## Danio rerio Elongator complex protein 3 (elp3) [Q5RIC0]

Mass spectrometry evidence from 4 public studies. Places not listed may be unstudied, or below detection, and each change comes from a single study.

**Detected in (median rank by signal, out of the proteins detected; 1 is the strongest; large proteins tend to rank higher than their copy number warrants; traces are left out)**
• larval trunk  #290 of 5700 (1 study)
• PAC2 cells  #2500 of 6400 (1 study)
• embryo  #3800 of 5700 (2 studies, 2300 to 5200)